Proteins of human blood plasma depleted of its 14 most abundant proteins

Human blood plasma was depleted of its fourteen most abundant proteins, digested with trypsin and analysed by shotgun LC-MS/MS. Proteins were ranked by spectral counts. Depletion is meant to free instrument capacity for the less abundant plasma proteins, which are more often of interest as biomarkers.

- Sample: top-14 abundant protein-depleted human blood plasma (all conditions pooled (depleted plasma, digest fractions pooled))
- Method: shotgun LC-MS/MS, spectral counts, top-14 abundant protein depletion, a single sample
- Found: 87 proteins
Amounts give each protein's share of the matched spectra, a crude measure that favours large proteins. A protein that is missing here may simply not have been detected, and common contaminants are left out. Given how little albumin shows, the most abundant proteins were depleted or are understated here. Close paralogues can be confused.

rank	gene	protein	amount (%)
1	ALB	Albumin	14
2	C3	Complement C3	13
3	HPX	Hemopexin	10
4	CP	Ceruloplasmin	5.2
5	GC	Vitamin D-binding protein	4.8
6	CFH	Complement factor H	4.2
7	APOB	Apolipoprotein B-100	3.1
8	APOA1	Apolipoprotein A-I	2.9
9	C4A	Complement C4-A	2.8
10	PLG	Plasminogen	2.5
11	FN1	Fibronectin	2.2
12	SERPINC1	Antithrombin-III	2.1
13	APOH	Beta-2-glycoprotein 1	1.8
14	CFB	Complement factor B	1.8
15	ITIH2	Inter-alpha-trypsin inhibitor heavy chain H2	1.8
16	A1BG	Alpha-1B-glycoprotein	1.5
17	AHSG	Alpha-2-HS-glycoprotein	1.5
18	ITIH1	Inter-alpha-trypsin inhibitor heavy chain H1	1.3
19	KNG1	Kininogen-1	1.3
20	C4BPA	C4b-binding protein alpha chain	1.2
21	APOA2	Apolipoprotein A-II	1.2
22	SERPINA3	Alpha-1-antichymotrypsin	1.1
23	F2	Prothrombin	1.1
24	ITIH4	Inter-alpha-trypsin inhibitor heavy chain H4	1.1
25	RBP4	Retinol-binding protein 4	1
26	APOA4	Apolipoprotein A-IV	0.97
27	AFM	Afamin	0.83
28	VTN	Vitronectin	0.74
29	GSN	Gelsolin	0.7
30	AMBP	Protein AMBP	0.66
31	AZGP1	Zinc-alpha-2-glycoprotein	0.6
32	HRG	Histidine-rich glycoprotein	0.58
33	C1S	Complement C1s subcomponent	0.54
34	C6	Complement component C6	0.52
35	C5	Complement C5	0.49
36	SERPINF2	Alpha-2-antiplasmin	0.47
37	TF	Serotransferrin	0.41
38	C9	Complement component C9	0.4
39	PGLYRP2	N-acetylmuramoyl-L-alanine amidase	0.38
40	SERPING1	Plasma protease C1 inhibitor	0.36
41	C1R	Complement C1r subcomponent	0.34
42	AGT	Angiotensinogen	0.31
43	C8A	Complement component C8 alpha chain	0.28
44	APOD	Apolipoprotein D	0.26
45	LRG1	Leucine-rich alpha-2-glycoprotein	0.25
46	SERPIND1	Heparin cofactor 2	0.23
47	CFI	Complement factor I	0.23
48	CLU	Clusterin	0.23
49	SERPINA1	Alpha-1-antitrypsin	0.22
50	SERPINF1	Pigment epithelium-derived factor	0.22
51	KLKB1	Plasma kallikrein	0.2
52	C4B	Complement C4-B	0.18
53	TTR	Transthyretin	0.17
54	C7	Complement component C7	0.17
55	FGA	Fibrinogen alpha chain	0.16
56	PON1	Serum paraoxonase/arylesterase 1	0.16
57	C1QC	Complement C1q subcomponent subunit C	0.16
58	C8B	Complement component C8 beta chain	0.16
59	C1QA	Complement C1q subcomponent subunit A	0.16
60	IGHA1	Immunoglobulin heavy constant alpha 1	0.14
61	ATRN	Attractin	0.13
62	CFHR2	Complement factor H-related protein 2	0.12
63	APOC3	Apolipoprotein C-III	0.12
64	LUM	Lumican	0.12
65	C1QB	Complement C1q subcomponent subunit B	0.12
66	IGKC	Immunoglobulin kappa constant	0.12
67	FCN3	Ficolin-3	0.11
68	PROS1	Vitamin K-dependent protein S	0.11
69	CLEC3B	Tetranectin	0.11
70	CPN2	Carboxypeptidase N subunit 2	0.11
71	IGHG2	Immunoglobulin heavy constant gamma 2	0.11
72	SERPINA6	Corticosteroid-binding globulin	0.11
73	FGG	Fibrinogen gamma chain	0.11
74	F13B	Coagulation factor XIII B chain	0.096
75	ITIH3	Inter-alpha-trypsin inhibitor heavy chain H3	0.084
76	APOE	Apolipoprotein E	0.084
77	F12	Coagulation factor XII	0.084
78	SERPINA7	Thyroxine-binding globulin	0.072
79	C2	Complement C2	0.072
80	APOC2	Apolipoprotein C-II	0.072
81	F10	Coagulation factor X	0.06
82	FGB	Fibrinogen beta chain	0.06
83	ECM1	Extracellular matrix protein 1	0.06
84	A2M	Alpha-2-macroglobulin	0.048
85	IGHG1	Immunoglobulin heavy constant gamma 1	0.048
86	C4BPB	C4b-binding protein beta chain	0.048
87	FBLN1	Fibulin-1	0.036

Albumin still has the most spectral counts, so depletion was incomplete. Complement C3, hemopexin, ceruloplasmin, vitamin D-binding protein and complement factor H now rank near the top. Immunoglobulins and fibrinogen no longer dominate the list.